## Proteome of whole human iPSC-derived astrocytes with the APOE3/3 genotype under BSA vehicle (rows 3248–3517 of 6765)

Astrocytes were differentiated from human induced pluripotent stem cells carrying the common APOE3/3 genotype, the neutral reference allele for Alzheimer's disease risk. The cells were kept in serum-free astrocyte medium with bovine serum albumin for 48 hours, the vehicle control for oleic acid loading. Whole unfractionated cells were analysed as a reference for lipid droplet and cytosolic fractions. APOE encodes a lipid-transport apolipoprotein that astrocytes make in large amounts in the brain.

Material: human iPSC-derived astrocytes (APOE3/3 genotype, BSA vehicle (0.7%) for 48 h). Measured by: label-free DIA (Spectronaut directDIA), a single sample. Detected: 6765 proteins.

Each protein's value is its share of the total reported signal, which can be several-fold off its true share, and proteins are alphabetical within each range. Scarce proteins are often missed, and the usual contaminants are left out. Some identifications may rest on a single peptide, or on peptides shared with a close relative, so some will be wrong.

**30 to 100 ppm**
{"symbol": "AATF", "accession": "Q9NY61", "description": "Protein AATF"}
{"symbol": "ABCF2", "accession": "Q9UG63", "description": "ATP-binding cassette sub-family F member 2"}
{"symbol": "ACAT2", "accession": "Q9BWD1", "description": "Acetyl-CoA acetyltransferase, cytosolic"}
{"symbol": "ADGRB3", "accession": "O60242", "description": "Adhesion G protein-coupled receptor B3"}
{"symbol": "ADRM1", "accession": "Q16186", "description": "Proteasomal ubiquitin receptor ADRM1"}
{"symbol": "ADSS2", "accession": "P30520", "description": "Adenylosuccinate synthetase isozyme 2"}
{"symbol": "AGPAT2", "accession": "O15120", "description": "1-acyl-sn-glycerol-3-phosphate acyltransferase beta"}
{"symbol": "AHCTF1", "accession": "Q8WYP5", "description": "Protein ELYS"}
{"symbol": "AIG1", "accession": "Q9NVV5", "description": "Androgen-induced gene 1 protein"}
{"symbol": "ALKBH5", "accession": "Q6P6C2", "description": "RNA demethylase ALKBH5"}
{"symbol": "ANKRD35", "accession": "Q8N283", "description": "Ankyrin repeat domain-containing protein 35"}
{"symbol": "ARFRP1", "accession": "Q13795", "description": "ADP-ribosylation factor-related protein 1"}
{"symbol": "ARHGDIB", "accession": "P52566", "description": "Rho GDP-dissociation inhibitor 2"}
{"symbol": "ARHGEF1", "accession": "Q92888", "description": "Rho guanine nucleotide exchange factor 1"}
{"symbol": "ARL6IP1", "accession": "Q15041", "description": "ADP-ribosylation factor-like protein 6-interacting protein 1"}
{"symbol": "ASCC3", "accession": "Q8N3C0", "description": "Activating signal cointegrator 1 complex subunit 3"}
{"symbol": "ATAD3B", "accession": "Q5T9A4", "description": "ATPase family AAA domain-containing protein 3B"}
{"symbol": "ATL2", "accession": "Q8NHH9", "description": "Atlastin-2"}
{"symbol": "ATP2C1", "accession": "P98194", "description": "Calcium-transporting ATPase type 2C member 1"}
{"symbol": "ATP5MJ", "accession": "P56378", "description": "ATP synthase F(0) complex subunit j, mitochondrial"}
{"symbol": "ATPAF2", "accession": "Q8N5M1", "description": "ATP synthase mitochondrial F1 complex assembly factor 2"}
{"symbol": "ATRAID", "accession": "Q6UW56", "description": "All-trans retinoic acid-induced differentiation factor"}
{"symbol": "BCR", "accession": "P11274", "description": "Breakpoint cluster region protein"}
{"symbol": "BDH2", "accession": "Q9BUT1", "description": "Dehydrogenase/reductase SDR family member 6"}
{"symbol": "BIN1", "accession": "O00499", "description": "Myc box-dependent-interacting protein 1"}
{"symbol": "BLVRB", "accession": "P30043", "description": "Flavin reductase (NADPH)"}
{"symbol": "BMI1", "accession": "P35226", "description": "Polycomb complex protein BMI-1"}
{"symbol": "BNIP3L", "accession": "O60238", "description": "BCL2/adenovirus E1B 19 kDa protein-interacting protein 3-like"}
{"symbol": "C2CD2", "accession": "Q9Y426", "description": "C2 domain-containing protein 2"}
{"symbol": "CACNB2", "accession": "Q08289", "description": "Voltage-dependent L-type calcium channel subunit beta-2"}
{"symbol": "CAMKK2", "accession": "Q96RR4", "description": "Calcium/calmodulin-dependent protein kinase kinase 2"}
{"symbol": "CAPRIN1", "accession": "Q14444", "description": "Caprin-1"}
{"symbol": "CARM1", "accession": "Q86X55", "description": "Histone-arginine methyltransferase CARM1"}
{"symbol": "CBX5", "accession": "P45973", "description": "Chromobox protein homolog 5"}
{"symbol": "CDC23", "accession": "Q9UJX2", "description": "Cell division cycle protein 23 homolog"}
{"symbol": "CDK4", "accession": "P11802", "description": "Cyclin-dependent kinase 4"}
{"symbol": "CDK7", "accession": "P50613", "description": "Cyclin-dependent kinase 7"}
{"symbol": "CERS4", "accession": "Q9HA82", "description": "Ceramide synthase 4"}
{"symbol": "CHST11", "accession": "Q9NPF2", "description": "Carbohydrate sulfotransferase 11"}
{"symbol": "CHST4", "accession": "Q8NCG5", "description": "Carbohydrate sulfotransferase 4"}
{"symbol": "CLCC1", "accession": "Q96S66", "description": "Chloride channel CLIC-like protein 1"}
{"symbol": "CLCN5", "accession": "P51795", "description": "H(+)/Cl(-) exchange transporter 5"}
{"symbol": "CLCN7", "accession": "P51798", "description": "H(+)/Cl(-) exchange transporter 7"}
{"symbol": "CLINT1", "accession": "Q14677", "description": "Clathrin interactor 1"}
{"symbol": "CLPB", "accession": "Q9H078", "description": "Mitochondrial disaggregase"}
{"symbol": "CMAS", "accession": "Q8NFW8", "description": "N-acylneuraminate cytidylyltransferase"}
{"symbol": "CMTM7", "accession": "Q96FZ5", "description": "CKLF-like MARVEL transmembrane domain-containing protein 7"}
{"symbol": "CMYA5", "accession": "Q8N3K9", "description": "Cardiomyopathy-associated protein 5"}
{"symbol": "CNOT3", "accession": "O75175", "description": "CCR4-NOT transcription complex subunit 3"}
{"symbol": "COG2", "accession": "Q14746", "description": "Conserved oligomeric Golgi complex subunit 2"}
{"symbol": "COPE", "accession": "O14579", "description": "Coatomer subunit epsilon"}
{"symbol": "COPS7B", "accession": "Q9H9Q2", "description": "COP9 signalosome complex subunit 7b"}
{"symbol": "CPNE2", "accession": "Q96FN4", "description": "Copine-2"}
{"symbol": "CPSF4", "accession": "O95639", "description": "Cleavage and polyadenylation specificity factor subunit 4"}
{"symbol": "CSNK1G1", "accession": "Q9HCP0", "description": "Casein kinase I isoform gamma-1"}
{"symbol": "CTBP2", "accession": "P56545", "description": "C-terminal-binding protein 2"}
{"symbol": "CTCF", "accession": "P49711", "description": "Transcriptional repressor CTCF"}
{"symbol": "CUTC", "accession": "Q9NTM9", "description": "Copper homeostasis protein cutC homolog"}
{"symbol": "CYRIA", "accession": "Q9H0Q0", "description": "CYFIP-related Rac1 interactor A"}
{"symbol": "CZIB", "accession": "Q9NWV4", "description": "CXXC motif containing zinc binding protein"}
{"symbol": "DDX19A", "accession": "Q9NUU7", "description": "ATP-dependent RNA helicase DDX19A"}
{"symbol": "DDX28", "accession": "Q9NUL7", "description": "Probable ATP-dependent RNA helicase DDX28"}
{"symbol": "DIDO1", "accession": "Q9BTC0", "description": "Death-inducer obliterator 1"}
{"symbol": "DIRAS3", "accession": "O95661", "description": "GTP-binding protein Di-Ras3"}
{"symbol": "DNAJA2", "accession": "O60884", "description": "DnaJ homolog subfamily A member 2"}
{"symbol": "DPEP1", "accession": "P16444", "description": "Dipeptidase 1"}
{"symbol": "DPY19L3", "accession": "Q6ZPD9", "description": "Protein C-mannosyl-transferase DPY19L3"}
{"symbol": "DTD2", "accession": "Q96FN9", "description": "D-aminoacyl-tRNA deacylase 2"}
{"symbol": "EIF2AK4", "accession": "Q9P2K8", "description": "eIF-2-alpha kinase GCN2"}
{"symbol": "EIF4E2", "accession": "O60573", "description": "Eukaryotic translation initiation factor 4E type 2"}
{"symbol": "EMC2", "accession": "Q15006", "description": "ER membrane protein complex subunit 2"}
{"symbol": "EMC8", "accession": "O43402", "description": "ER membrane protein complex subunit 8"}
{"symbol": "EML3", "accession": "Q32P44", "description": "Echinoderm microtubule-associated protein-like 3"}
{"symbol": "ENG", "accession": "P17813", "description": "Endoglin"}
{"symbol": "EPHA3", "accession": "P29320", "description": "Ephrin type-A receptor 3"}
{"symbol": "ESF1", "accession": "Q9H501", "description": "ESF1 homolog"}
{"symbol": "EXOC3", "accession": "O60645", "description": "Exocyst complex component 3"}
{"symbol": "EXOSC3", "accession": "Q9NQT5", "description": "Exosome complex component RRP40"}
{"symbol": "FARSA", "accession": "Q9Y285", "description": "Phenylalanine--tRNA ligase alpha subunit"}
{"symbol": "FASTKD1", "accession": "Q53R41", "description": "FAST kinase domain-containing protein 1, mitochondrial"}
{"symbol": "FTSJ1", "accession": "Q9UET6", "description": "tRNA (cytidine(32)/guanosine(34)-2'-O)-methyltransferase"}
{"symbol": "FUT11", "accession": "Q495W5", "description": "GDP-fucose protein O-fucosyltransferase 4"}
{"symbol": "GALNT11", "accession": "Q8NCW6", "description": "Polypeptide N-acetylgalactosaminyltransferase 11"}
{"symbol": "GAPVD1", "accession": "Q14C86", "description": "GTPase-activating protein and VPS9 domain-containing protein 1"}
{"symbol": "GATAD1", "accession": "Q8WUU5", "description": "GATA zinc finger domain-containing protein 1"}
{"symbol": "GBP2", "accession": "P32456", "description": "Guanylate-binding protein 2"}
{"symbol": "GMPPB", "accession": "Q9Y5P6", "description": "Mannose-1-phosphate guanylyltransferase catalytic subunit beta"}
{"symbol": "GOLGA3", "accession": "Q08378", "description": "Golgin subfamily A member 3"}
{"symbol": "GOLGA5", "accession": "Q8TBA6", "description": "Golgin subfamily A member 5"}
{"symbol": "GOLIM4", "accession": "O00461", "description": "Golgi integral membrane protein 4"}
{"symbol": "GORASP2", "accession": "Q9H8Y8", "description": "Golgi reassembly-stacking protein 2"}
{"symbol": "GRIA1", "accession": "P42261", "description": "Glutamate receptor 1"}
{"symbol": "GRPEL1", "accession": "Q9HAV7", "description": "GrpE protein homolog 1, mitochondrial"}
{"symbol": "GRWD1", "accession": "Q9BQ67", "description": "Glutamate-rich WD repeat-containing protein 1"}
{"symbol": "GSDME", "accession": "O60443", "description": "Gasdermin-E"}
{"symbol": "GSK3B", "accession": "P49841", "description": "Glycogen synthase kinase-3 beta"}
{"symbol": "GTPBP8", "accession": "Q8N3Z3", "description": "GTP-binding protein 8"}
{"symbol": "GXYLT1", "accession": "Q4G148", "description": "Glucoside xylosyltransferase 1"}
{"symbol": "HINT1", "accession": "P49773", "description": "Adenosine 5'-monophosphoramidase HINT1"}
{"symbol": "HPF1", "accession": "Q9NWY4", "description": "Histone PARylation factor 1"}
{"symbol": "HTATIP2", "accession": "Q9BUP3", "description": "Protein HTATIP2"}
{"symbol": "IFI16", "accession": "Q16666", "description": "Gamma-interferon-inducible protein 16"}
{"symbol": "IFIT5", "accession": "Q13325", "description": "Interferon-induced protein with tetratricopeptide repeats 5"}
{"symbol": "IFT74", "accession": "Q96LB3", "description": "Intraflagellar transport protein 74 homolog"}
{"symbol": "INSRR", "accession": "P14616", "description": "Insulin receptor-related protein"}
{"symbol": "INTS9", "accession": "Q9NV88", "description": "Integrator complex subunit 9"}
{"symbol": "IRS1", "accession": "P35568", "description": "Insulin receptor substrate 1"}
{"symbol": "ITFG1", "accession": "Q8TB96", "description": "T-cell immunomodulatory protein"}
{"symbol": "ITPRID2", "accession": "P28290", "description": "Protein ITPRID2"}
{"symbol": "JAK1", "accession": "P23458", "description": "Tyrosine-protein kinase JAK1"}
{"symbol": "KATNB1", "accession": "Q9BVA0", "description": "Katanin p80 WD40 repeat-containing subunit B1"}
{"symbol": "KCNN4", "accession": "O15554", "description": "Intermediate conductance calcium-activated potassium channel protein 4"}
{"symbol": "KRIT1", "accession": "O00522", "description": "Krev interaction trapped protein 1"}
{"symbol": "LAMC2", "accession": "Q13753", "description": "Laminin subunit gamma-2"}
{"symbol": "LETM1", "accession": "O95202", "description": "Mitochondrial proton/calcium exchanger protein"}
{"symbol": "LPCAT4", "accession": "Q643R3", "description": "Lysophospholipid acyltransferase LPCAT4"}
{"symbol": "LPP", "accession": "Q93052", "description": "Lipoma-preferred partner"}
{"symbol": "LRBA", "accession": "P50851", "description": "Lipopolysaccharide-responsive and beige-like anchor protein"}
{"symbol": "LSM2", "accession": "Q9Y333", "description": "U6 snRNA-associated Sm-like protein LSm2"}
{"symbol": "LSM7", "accession": "Q9UK45", "description": "U6 snRNA-associated Sm-like protein LSm7"}
{"symbol": "LUC7L", "accession": "Q9NQ29", "description": "Putative RNA-binding protein Luc7-like 1"}
{"symbol": "LYN", "accession": "P07948", "description": "Tyrosine-protein kinase Lyn"}
{"symbol": "MAD1L1", "accession": "Q9Y6D9", "description": "Mitotic spindle assembly checkpoint protein MAD1"}
{"symbol": "MAIP1", "accession": "Q8WWC4", "description": "m-AAA protease-interacting protein 1, mitochondrial"}
{"symbol": "MAP4K5", "accession": "Q9Y4K4", "description": "Mitogen-activated protein kinase kinase kinase kinase 5"}
{"symbol": "MBOAT2", "accession": "Q6ZWT7", "description": "Membrane-bound glycerophospholipid O-acyltransferase 2"}
{"symbol": "MCEE", "accession": "Q96PE7", "description": "Methylmalonyl-CoA epimerase, mitochondrial"}
{"symbol": "MED1", "accession": "Q15648", "description": "Mediator of RNA polymerase II transcription subunit 1"}
{"symbol": "MEN1", "accession": "O00255", "description": "Menin"}
{"symbol": "MGAT1", "accession": "P26572", "description": "Alpha-1,3-mannosyl-glycoprotein 2-beta-N-acetylglucosaminyltransferase"}
{"symbol": "MINDY3", "accession": "Q9H8M7", "description": "Ubiquitin carboxyl-terminal hydrolase MINDY-3"}
{"symbol": "MON2", "accession": "Q7Z3U7", "description": "Protein MON2 homolog"}
{"symbol": "MRI1", "accession": "Q9BV20", "description": "Methylthioribose-1-phosphate isomerase"}
{"symbol": "MRM1", "accession": "Q6IN84", "description": "rRNA methyltransferase 1, mitochondrial"}
{"symbol": "MRPL49", "accession": "Q13405", "description": "Large ribosomal subunit protein mL49"}
{"symbol": "MRPL51", "accession": "Q4U2R6", "description": "Large ribosomal subunit protein mL51"}
{"symbol": "MRPL55", "accession": "Q7Z7F7", "description": "Large ribosomal subunit protein mL55"}
{"symbol": "MRPS15", "accession": "P82914", "description": "Small ribosomal subunit protein uS15m"}
{"symbol": "MT-CO1", "accession": "P00395", "description": "Cytochrome c oxidase subunit 1"}
{"symbol": "MT-ND2", "accession": "P03891", "description": "NADH-ubiquinone oxidoreductase chain 2"}
{"symbol": "MTFMT", "accession": "Q96DP5", "description": "Methionyl-tRNA formyltransferase, mitochondrial"}
{"symbol": "MTHFR", "accession": "P42898", "description": "Methylenetetrahydrofolate reductase (NADPH)"}
{"symbol": "MTIF2", "accession": "P46199", "description": "Translation initiation factor IF-2, mitochondrial"}
{"symbol": "MTIF3", "accession": "Q9H2K0", "description": "Translation initiation factor IF-3, mitochondrial"}
{"symbol": "MTOR", "accession": "P42345", "description": "Serine/threonine-protein kinase mTOR"}
{"symbol": "MTPAP", "accession": "Q9NVV4", "description": "Poly(A) RNA polymerase, mitochondrial"}
{"symbol": "MVB12A", "accession": "Q96EY5", "description": "Multivesicular body subunit 12A"}
{"symbol": "MVK", "accession": "Q03426", "description": "Mevalonate kinase"}
{"symbol": "NAA15", "accession": "Q9BXJ9", "description": "N-alpha-acetyltransferase 15, NatA auxiliary subunit"}
{"symbol": "NCAM1", "accession": "P13591", "description": "Neural cell adhesion molecule 1"}
{"symbol": "NCBP1", "accession": "Q09161", "description": "Nuclear cap-binding protein subunit 1"}
{"symbol": "NDUFA11", "accession": "Q86Y39", "description": "NADH dehydrogenase [ubiquinone] 1 alpha subcomplex subunit 11"}
{"symbol": "NDUFB10", "accession": "O96000", "description": "NADH dehydrogenase [ubiquinone] 1 beta subcomplex subunit 10"}
{"symbol": "NEMP1", "accession": "O14524", "description": "Nuclear envelope integral membrane protein 1"}
{"symbol": "NMD3", "accession": "Q96D46", "description": "60S ribosomal export protein NMD3"}
{"symbol": "NOC2L", "accession": "Q9Y3T9", "description": "Nucleolar complex protein 2 homolog"}
{"symbol": "NOL6", "accession": "Q9H6R4", "description": "Nucleolar protein 6"}
{"symbol": "NRDC", "accession": "O43847", "description": "Nardilysin"}
{"symbol": "NT5C", "accession": "Q8TCD5", "description": "5'(3')-deoxyribonucleotidase, cytosolic type"}
{"symbol": "OGT", "accession": "O15294", "description": "UDP-N-acetylglucosamine--peptide N-acetylglucosaminyltransferase 110 kDa subunit"}
{"symbol": "OSBPL1A", "accession": "Q9BXW6", "description": "Oxysterol-binding protein-related protein 1"}
{"symbol": "OSBPL9", "accession": "Q96SU4", "description": "Oxysterol-binding protein-related protein 9"}
{"symbol": "OSMR", "accession": "Q99650", "description": "Oncostatin-M-specific receptor subunit beta"}
{"symbol": "OXSM", "accession": "Q9NWU1", "description": "3-oxoacyl-[acyl-carrier-protein] synthase, mitochondrial"}
{"symbol": "PACSIN3", "accession": "Q9UKS6", "description": "Protein kinase C and casein kinase substrate in neurons protein 3"}
{"symbol": "PAFAH1B2", "accession": "P68402", "description": "Platelet-activating factor acetylhydrolase IB subunit alpha2"}
{"symbol": "PARG", "accession": "Q86W56", "description": "Poly(ADP-ribose) glycohydrolase"}
{"symbol": "PARVA", "accession": "Q9NVD7", "description": "Alpha-parvin"}
{"symbol": "PCDHGB4", "accession": "Q9UN71", "description": "Protocadherin gamma-B4"}
{"symbol": "PDHX", "accession": "O00330", "description": "Pyruvate dehydrogenase protein X component, mitochondrial"}
{"symbol": "PDZD8", "accession": "Q8NEN9", "description": "PDZ domain-containing protein 8"}
{"symbol": "PHF2", "accession": "O75151", "description": "Lysine-specific demethylase PHF2"}
{"symbol": "PISD", "accession": "Q9UG56", "description": "Phosphatidylserine decarboxylase proenzyme, mitochondrial"}
{"symbol": "PLTP", "accession": "P55058", "description": "Phospholipid transfer protein"}
{"symbol": "PNP", "accession": "P00491", "description": "Purine nucleoside phosphorylase"}
{"symbol": "POGLUT2", "accession": "Q6UW63", "description": "Protein O-glucosyltransferase 2"}
{"symbol": "POLR1A", "accession": "O95602", "description": "DNA-directed RNA polymerase I subunit RPA1"}
{"symbol": "POLR2E", "accession": "P19388", "description": "DNA-directed RNA polymerases I, II, and III subunit RPABC1"}
{"symbol": "POLR2G", "accession": "P62487", "description": "DNA-directed RNA polymerase II subunit RPB7"}
{"symbol": "POLR3E", "accession": "Q9NVU0", "description": "DNA-directed RNA polymerase III subunit RPC5"}
{"symbol": "PPIL1", "accession": "Q9Y3C6", "description": "Peptidyl-prolyl cis-trans isomerase-like 1"}
{"symbol": "PPP1R9B", "accession": "Q96SB3", "description": "Neurabin-2"}
{"symbol": "PPP4C", "accession": "P60510", "description": "Serine/threonine-protein phosphatase 4 catalytic subunit"}
{"symbol": "PRKCA", "accession": "P17252", "description": "Protein kinase C alpha type"}
{"symbol": "PRKRA", "accession": "O75569", "description": "Interferon-inducible double-stranded RNA-dependent protein kinase activator A"}
{"symbol": "PRNP", "accession": "P04156", "description": "Major prion protein"}
{"symbol": "PRPF31", "accession": "Q8WWY3", "description": "U4/U6 small nuclear ribonucleoprotein Prp31"}
{"symbol": "PSMD4", "accession": "P55036", "description": "26S proteasome non-ATPase regulatory subunit 4"}
{"symbol": "PTBP3", "accession": "O95758", "description": "Polypyrimidine tract-binding protein 3"}
{"symbol": "PTDSS1", "accession": "P48651", "description": "Phosphatidylserine synthase 1"}
{"symbol": "RAB11FIP5", "accession": "Q9BXF6", "description": "Rab11 family-interacting protein 5"}
{"symbol": "RAB24", "accession": "Q969Q5", "description": "Ras-related protein Rab-24"}
{"symbol": "RAB3B", "accession": "P20337", "description": "Ras-related protein Rab-3B"}
{"symbol": "RAB6B", "accession": "Q9NRW1", "description": "Ras-related protein Rab-6B"}
{"symbol": "RARS2", "accession": "Q5T160", "description": "Probable arginine--tRNA ligase, mitochondrial"}
{"symbol": "RBFOX2/RBFOX1", "accession": "O43251", "description": "RNA binding protein fox-1 homolog 2"}
{"symbol": "RBM10", "accession": "P98175", "description": "RNA-binding protein 10"}
{"symbol": "RBM15B", "accession": "Q8NDT2", "description": "Putative RNA-binding protein 15B"}
{"symbol": "RFC2", "accession": "P35250", "description": "Replication factor C subunit 2"}
{"symbol": "RNPEP", "accession": "Q9H4A4", "description": "Aminopeptidase B"}
{"symbol": "ROCK2", "accession": "O75116", "description": "Rho-associated protein kinase 2"}
{"symbol": "RPA1", "accession": "P27694", "description": "Replication protein A 70 kDa DNA-binding subunit"}
{"symbol": "RPL26L1", "accession": "Q9UNX3", "description": "Ribosomal protein uL24-like"}
{"symbol": "RPRD1A", "accession": "Q96P16", "description": "Regulation of nuclear pre-mRNA domain-containing protein 1A"}
{"symbol": "RPS6KA3", "accession": "P51812", "description": "Ribosomal protein S6 kinase alpha-3"}
{"symbol": "RRAGB", "accession": "Q5VZM2", "description": "Ras-related GTP-binding protein B"}
{"symbol": "RRP9", "accession": "O43818", "description": "U3 small nucleolar RNA-interacting protein 2"}
{"symbol": "RSF1", "accession": "Q96T23", "description": "Remodeling and spacing factor 1"}
{"symbol": "S100A11", "accession": "P31949", "description": "Protein S100-A11"}
{"symbol": "SCAMP1", "accession": "O15126", "description": "Secretory carrier-associated membrane protein 1"}
{"symbol": "SCN7A", "accession": "Q01118", "description": "Sodium channel protein type 7 subunit alpha"}
{"symbol": "SEC24C", "accession": "P53992", "description": "Protein transport protein Sec24C"}
{"symbol": "SEH1L", "accession": "Q96EE3", "description": "Nucleoporin SEH1"}
{"symbol": "SELENOH", "accession": "Q8IZQ5", "description": "Selenoprotein H"}
{"symbol": "SELENOI", "accession": "Q9C0D9", "description": "Ethanolaminephosphotransferase 1"}
{"symbol": "SHOC2", "accession": "Q9UQ13", "description": "Leucine-rich repeat protein SHOC-2"}
{"symbol": "SIN3A", "accession": "Q96ST3", "description": "Paired amphipathic helix protein Sin3a"}
{"symbol": "SLC25A15", "accession": "Q9Y619", "description": "Mitochondrial ornithine transporter 1"}
{"symbol": "SLC25A17", "accession": "O43808", "description": "Peroxisomal membrane protein PMP34"}
{"symbol": "SLC27A3", "accession": "Q5K4L6", "description": "Long-chain fatty acid transport protein 3"}
{"symbol": "SLC35A5", "accession": "Q9BS91", "description": "UDP-sugar transporter protein SLC35A5"}
{"symbol": "SMARCC1", "accession": "Q92922", "description": "SWI/SNF complex subunit SMARCC1"}
{"symbol": "SMCHD1", "accession": "A6NHR9", "description": "Structural maintenance of chromosomes flexible hinge domain-containing protein 1"}
{"symbol": "SNRPC", "accession": "P09234", "description": "U1 small nuclear ribonucleoprotein C"}
{"symbol": "SNX6", "accession": "Q9UNH7", "description": "Sorting nexin-6"}
{"symbol": "SORBS2", "accession": "O94875", "description": "Sorbin and SH3 domain-containing protein 2"}
{"symbol": "SPAG9", "accession": "O60271", "description": "C-Jun-amino-terminal kinase-interacting protein 4"}
{"symbol": "SRP9", "accession": "P49458", "description": "Signal recognition particle 9 kDa protein"}
{"symbol": "STAM2", "accession": "O75886", "description": "Signal transducing adapter molecule 2"}
{"symbol": "STAT2", "accession": "P52630", "description": "Signal transducer and activator of transcription 2"}
{"symbol": "STAT3", "accession": "P40763", "description": "Signal transducer and activator of transcription 3"}
{"symbol": "STX16", "accession": "O14662", "description": "Syntaxin-16"}
{"symbol": "STX3", "accession": "Q13277", "description": "Syntaxin-3"}
{"symbol": "SYNJ2BP", "accession": "P57105", "description": "Synaptojanin-2-binding protein"}
{"symbol": "TBC1D9B", "accession": "Q66K14", "description": "TBC1 domain family member 9B"}
{"symbol": "TBRG4", "accession": "Q969Z0", "description": "FAST kinase domain-containing protein 4"}
{"symbol": "TCAF1", "accession": "Q9Y4C2", "description": "TRPM8 channel-associated factor 1"}
{"symbol": "TEX15", "accession": "Q9BXT5", "description": "Testis-expressed protein 15"}
{"symbol": "TEX261", "accession": "Q6UWH6", "description": "Protein TEX261"}
{"symbol": "THOC6", "accession": "Q86W42", "description": "THO complex subunit 6"}
{"symbol": "TIMM17B", "accession": "O60830", "description": "Mitochondrial import inner membrane translocase subunit Tim17-B"}
{"symbol": "TLCD1", "accession": "Q96CP7", "description": "TLC domain-containing protein 1"}
{"symbol": "TM7SF2", "accession": "O76062", "description": "Delta(14)-sterol reductase TM7SF2"}
{"symbol": "TMEM101", "accession": "Q96IK0", "description": "Transmembrane protein 101"}
{"symbol": "TMEM143", "accession": "Q96AN5", "description": "Transmembrane protein 143"}
{"symbol": "TMEM160", "accession": "Q9NX00", "description": "Transmembrane protein 160"}
{"symbol": "TP53I11", "accession": "O14683", "description": "Tumor protein p53-inducible protein 11"}
{"symbol": "TRAM2", "accession": "Q15035", "description": "Translocating chain-associated membrane protein 2"}
{"symbol": "TRAPPC1", "accession": "Q9Y5R8", "description": "Trafficking protein particle complex subunit 1"}
{"symbol": "TRAPPC3", "accession": "O43617", "description": "Trafficking protein particle complex subunit 3"}
{"symbol": "TRPC3", "accession": "Q13507", "description": "Short transient receptor potential channel 3"}
{"symbol": "TSN", "accession": "Q15631", "description": "Translin"}
{"symbol": "TTC27", "accession": "Q6P3X3", "description": "Tetratricopeptide repeat protein 27"}
{"symbol": "TTLL12", "accession": "Q14166", "description": "Tubulin--tyrosine ligase-like protein 12"}
{"symbol": "UBA3", "accession": "Q8TBC4", "description": "NEDD8-activating enzyme E1 catalytic subunit"}
{"symbol": "UBP1", "accession": "Q9NZI7", "description": "Upstream-binding protein 1"}
{"symbol": "UFSP2", "accession": "Q9NUQ7", "description": "Ufm1-specific protease 2"}
{"symbol": "UNC119", "accession": "Q13432", "description": "Protein unc-119 homolog A"}
{"symbol": "USP4", "accession": "Q13107", "description": "Ubiquitin carboxyl-terminal hydrolase 4"}
{"symbol": "VPS33B", "accession": "Q9H267", "description": "Vacuolar protein sorting-associated protein 33B"}
{"symbol": "VPS39", "accession": "Q96JC1", "description": "Vam6/Vps39-like protein"}
{"symbol": "VPS41", "accession": "P49754", "description": "Vacuolar protein sorting-associated protein 41 homolog"}
{"symbol": "VTI1A", "accession": "Q96AJ9", "description": "Vesicle transport through interaction with t-SNAREs homolog 1A"}
{"symbol": "WBP11", "accession": "Q9Y2W2", "description": "WW domain-binding protein 11"}
{"symbol": "WDR43", "accession": "Q15061", "description": "WD repeat-containing protein 43"}
{"symbol": "XPC", "accession": "Q01831", "description": "DNA repair protein complementing XP-C cells"}
{"symbol": "XPOT", "accession": "O43592", "description": "Exportin-T"}
{"symbol": "XRN1", "accession": "Q8IZH2", "description": "5'-3' exoribonuclease 1"}
{"symbol": "YBX3", "accession": "P16989", "description": "Y-box-binding protein 3"}
{"symbol": "ZC3H14", "accession": "Q6PJT7", "description": "Zinc finger CCCH domain-containing protein 14"}